Stxbp1 (Syntaxin-binding protein 1), Mus musculus (entries 1 to 176 of 353)

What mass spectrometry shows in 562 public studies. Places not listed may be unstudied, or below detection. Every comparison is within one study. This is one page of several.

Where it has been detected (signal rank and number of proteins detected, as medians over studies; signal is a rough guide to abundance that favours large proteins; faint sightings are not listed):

olfactory bulb: rank 7 of 3600 (3 studies, 3 to 27)
prefrontal cortex: rank 16 of 5600 (4 studies, 6 to 25)
thalamus: rank 16 of 5200 (2 studies, 15 to 17)
corpus callosum: rank 22 of 5100 (2 studies, 21 to 23)
Purkinje cells: rank 17 of 2600 (1 study)
medial prefrontal cortex: rank 17 of 2400 (1 study)
mixed forebrain culture: rank 21 of 3300 (1 study)
ventral tegmental area: rank 21 of 3200 (1 study)
cerebral cortex: rank 26 of 4400 (16 studies, middle half 22 to 33)
striatum: rank 28 of 4700 (11 studies, middle half 21 to 39)
brain: rank 27 of 4400 (48 studies, middle half 15 to 49)
frontal cortex: rank 27 of 4200 (3 studies, 3 to 46)
motor cortex: rank 20 of 2100 (1 study)
hypothalamus: rank 26 of 3600 (10 studies, middle half 22 to 40)
medial forebrain bundle: rank 18 of 1500 (1 study)
midbrain: rank 34 of 5100 (1 study)
cortex: rank 24 of 2500 (5 studies, 21 to 68)
nucleus accumbens: rank 20 of 1700 (4 studies, 15 to 20)
hippocampal graft (Homo sapiens with Mus musculus): rank 43 of 7600 (1 study)
ventral mesencephalon: rank 22 of 1500 (1 study)
caudate putamen: rank 22 of 1500 (1 study)
hippocampus: rank 37 of 4000 (49 studies, middle half 26 to 61)
dentate gyrus: rank 37 of 3800 (2 studies, 36 to 38)
cerebellum: rank 36 of 3500 (12 studies, middle half 27 to 62)
cultured hippocampal neurons: rank 44 of 4400 (1 study)
retina: rank 42 of 3800 (14 studies, middle half 35 to 82)
neural retina: rank 59 of 6200 (2 studies, 43 to 75)
spinal cord: rank 52 of 3300 (6 studies, 41 to 97)
hippocampal neurons: rank 80 of 7300 (2 studies, 64 to 97)
brainstem: rank 80 of 5000 (2 studies, 66 to 94)
primary neurons: rank 82 of 5000 (2 studies, 61 to 100)
forebrain: rank 83 of 4700 (2 studies, 18 to 150)
cortical neurons: rank 87 of 4900 (9 studies, middle half 64 to 140)
cortico-hippocampal neurons: rank 80 of 3800 (1 study)
cortical neurons (Mus musculus with West Nile virus): rank 100 of 4800 (1 study)
hippocampal CA pyramidal cell layer: rank 91 of 3800 (1 study)
rod photoreceptors: rank 63 of 1100 (1 study)
dentate gyrus granule cell layer: rank 140 of 3700 (1 study)
cerebral microvessels: rank 110 of 2300 (1 study)
suprachiasmatic nucleus: rank 99 of 1500 (1 study)
circle of Willis: rank 170 of 4000 (1 study)
cone photoreceptors: rank 98 of 1100 (1 study)
forebrain excitatory neurons: rank 210 of 4700 (1 study)
quadriceps muscle: rank 180 of 3100 (1 study)
hippocampal slice culture: rank 140 of 1800 (1 study)
liver endothelial cells: rank 300 of 4100 (1 study)
inhibitory forebrain neurons: rank 310 of 3800 (1 study)
dorsal root ganglion: rank 450 of 7900 (3 studies, 110 to 490)
sciatic nerve: rank 450 of 5500 (6 studies, 200 to 1000)
glomeruli: rank 610 of 9700 (1 study)
pancreatic islets: rank 500 of 5500 (7 studies, 250 to 770)
embryonic cerebral cortex: rank 530 of 6200 (2 studies, 520 to 530)
NSC-34 cells: rank 720 of 6300 (1 study)
embryo head: rank 780 of 7400 (1 study)
glomerular endothelial cells: rank 590 of 4000 (1 study)
kidney glomerulus: rank 880 of 8800 (1 study)
cortical astrocytes: rank 810 of 6500 (1 study)
spermatocytes: rank 880 of 7000 (1 study)
liver sinusoidal endothelial cells: rank 900 of 6500 (1 study)
nucleus pulposus: rank 760 of 4300 (1 study)
Neuro-2a cells: rank 1000 of 6900 (3 studies, 1000 to 1300)
neuroblastoma tumor: rank 1100 of 8200 (2 studies, 790 to 1500)
cardiac outflow tract: rank 1000 of 6200 (1 study)
podocytes: rank 950 of 5500 (2 studies, 850 to 1000)
MIN6 cells: rank 1000 of 5600 (2 studies, 880 to 1200)
brain endothelial cells: rank 830 of 3700 (6 studies, 480 to 1100)
cortical cultures: rank 890 of 4200 (1 study)
cortical cultures (Mus musculus with Human alphaherpesvirus 1): rank 900 of 4100 (1 study)
mesangial cells: rank 860 of 3500 (1 study)
pericytes: rank 1000 of 5000 (1 study)
thoracic aorta: rank 1400 of 7900 (1 study)
brain interstitial fluid: rank 350 of 510 (1 study)
lung tumor: rank 1100 of 5000 (2 studies, 440 to 1800)
cardiac endothelial cells: rank 770 of 2100 (1 study)
lung fibroblasts: rank 1400 of 7100 (1 study)
microglia: rank 1300 of 6100 (8 studies, middle half 1100 to 1800)
N9 microglia: rank 1400 of 6300 (1 study)
MH22a cells: rank 1400 of 6300 (1 study)
LLC cells: rank 1300 of 5500 (1 study)
tenocytes: rank 1400 of 6200 (1 study)
aorta: rank 1100 of 4000 (4 studies, 1100 to 1200)
saliva: rank 890 of 2200 (1 study)
fibroblasts: rank 1500 of 6400 (2 studies, 1300 to 1700)
neocortex: rank 1400 of 5100 (1 study)
glomerulus: rank 1200 of 4200 (5 studies, 1100 to 1800)
cortical projection neurons: rank 750 of 1400 (1 study)
lung: rank 1500 of 5700 (17 studies, middle half 1300 to 2000)
ML-1 cells: rank 1700 of 7000 (1 study)
iKras PDAC cells: rank 1500 of 5100 (1 study)
CLU177 cells: rank 1300 of 4100 (1 study)
RAW264.7 cells: rank 1500 of 5300 (3 studies, 1500 to 1600)
bEnd.3 cells: rank 1500 of 5300 (2 studies, 1400 to 1700)
C2C12 cells: rank 1600 of 6100 (2 studies, 1500 to 1800)
spinal cord stem cell cultures: rank 1500 of 4900 (1 study)
astrocytes: rank 1800 of 6800 (2 studies, 360 to 3200)
skin fibroblasts: rank 1600 of 5400 (1 study)
lens fiber cells: rank 1100 of 2300 (1 study)
hepatoma cells: rank 2000 of 8600 (1 study)
right atrium: rank 1600 of 5500 (2 studies, 1300 to 1900)
peripheral nerve: rank 1200 of 2900 (1 study)
left atrium: rank 1600 of 5300 (2 studies, 1400 to 1800)
E0771 cells: rank 1800 of 6000 (1 study)
B16-F10 cells: rank 2000 of 7400 (1 study)
NIH-3T3 cells: rank 1600 of 4900 (7 studies, 1400 to 3200)
NCU10K cells: rank 1400 of 3600 (1 study)
spermatogonia: rank 2000 of 7300 (1 study)
GT1-7 cells: rank 1500 of 3700 (1 study)
preCFU-E bone marrow progenitors: rank 1600 of 4400 (1 study)
pulmonary artery smooth muscle cells: rank 1200 of 2200 (1 study)
embryonic fibroblasts: rank 1900 of 5500 (23 studies, middle half 1600 to 2300)
superior mesenteric artery: rank 1200 of 2400 (1 study)
aortic root: rank 1300 of 2400 (1 study)
colon (Mus musculus with Citrobacter rodentium): rank 1800 of 4700 (1 study)
primary myoblasts: rank 2000 of 6000 (1 study)
large intestine: rank 2200 of 7300 (1 study)
preMegE bone marrow progenitors: rank 1700 of 4200 (1 study)
testis: rank 2100 of 6600 (6 studies, 1300 to 4100)
aortic arch: rank 1100 of 1700 (1 study)
cecal submucosal edema: rank 1200 of 2100 (1 study)
stomach: rank 2300 of 7700 (3 studies, 2300 to 2900)
3T3-L1 adipocytes: rank 1500 of 3000 (1 study)
paw skin: rank 2200 of 6900 (2 studies, 950 to 3500)
heart left ventricle: rank 1900 of 5000 (3 studies, 1600 to 2700)
lung adenocarcinoma cells: rank 2000 of 5500 (1 study)
MEF cells: rank 1900 of 5100 (1 study)
MPC3 cells: rank 1400 of 2500 (1 study)
neural stem cells: rank 1700 of 4000 (3 studies, 900 to 1800)
tail tendon: rank 1300 of 2300 (1 study)
diaphragm: rank 2200 of 6100 (1 study)
spinal cord macrophages: rank 2700 of 8400 (1 study)
bone marrow-derived macrophages: rank 2300 of 6200 (8 studies, middle half 1700 to 2700)
B16 cells: rank 2200 of 5600 (1 study)
neural progenitor cells: rank 2000 of 4600 (2 studies, 720 to 3300)
muscle stem cells: rank 2200 of 5900 (2 studies, 1700 to 2800)
tendon: rank 1800 of 3600 (1 study)
lymph node fibroblastic reticular cells: rank 1600 of 2800 (1 study)
Hepa 1-6 cells: rank 2600 of 7800 (1 study)
BMA3.1A7 cells: rank 2200 of 5500 (1 study)
lens: rank 1800 of 3100 (2 studies, 1700 to 1800)
subcutaneous adipose tissue: rank 2500 of 6200 (2 studies, 2100 to 3000)
colon: rank 2100 of 4400 (8 studies, middle half 2000 to 2300)
KP-1 cells: rank 2000 of 3600 (1 study)
pre-B cells: rank 1800 of 3100 (1 study)
right ventricle: rank 2300 of 4900 (3 studies, 2000 to 2600)
Pfa1 cells: rank 2100 of 4100 (1 study)
calvarial osteoblasts: rank 2300 of 4800 (1 study)
cortical thymic epithelial cells: rank 1800 of 2900 (1 study)
round spermatids: rank 2600 of 6100 (2 studies, 1600 to 3600)
visceral adipose tissue: rank 3200 of 8700 (1 study)
immortalized macrophages: rank 2000 of 3400 (2 studies, 950 to 3000)
muscle: rank 2000 of 3500 (1 study)
intestine: rank 3100 of 8000 (1 study)
cortical GFP-negative cells: rank 2200 of 3900 (2 studies, 2000 to 2300)
CGR8 cells: rank 2700 of 6000 (1 study)
spinal cord neural stem cells: rank 2600 of 5400 (1 study)
Pfa1 embryonic fibroblasts: rank 1800 of 2800 (1 study)
cecum: rank 2300 of 4200 (1 study)
CD8+ T cells: rank 3100 of 7700 (3 studies, 2700 to 3200)
left ventricle: rank 2500 of 4900 (4 studies, 2100 to 3600)
jejunum: rank 3100 of 7600 (2 studies, 2900 to 3300)
mast cells: rank 2900 of 6600 (1 study)
heart: rank 2400 of 4600 (12 studies, middle half 1700 to 3000)
IMG microglial cells: rank 3200 of 7700 (2 studies, 3000 to 3300)
anterior presomitic mesoderm: rank 3100 of 7500 (1 study)
mIMCD-3 cells: rank 2600 of 5100 (2 studies, 2400 to 2800)
posterior presomitic mesoderm: rank 3100 of 7400 (1 study)
spleen: rank 3200 of 7400 (8 studies, middle half 2800 to 3600)
brown adipose tissue: rank 2500 of 4700 (7 studies, 1300 to 3500)
J774A.1 cells: rank 2900 of 5900 (1 study)
late 2-cell embryo: rank 2700 of 5200 (2 studies, 2600 to 2900)
C2C12 myotubes: rank 2800 of 5400 (2 studies, 1700 to 3900)
tibialis anterior muscle: rank 2100 of 3000 (1 study)
cardiomyocytes: rank 2900 of 5800 (2 studies, 2800 to 3000)
subcutaneous white adipose tissue: rank 3000 of 6100 (3 studies, 2900 to 3000)
immortalized bone marrow-derived macrophages: rank 2800 of 5400 (2 studies, 2200 to 3500)
epididymal white adipose tissue: rank 2900 of 5500 (4 studies, 2100 to 3500)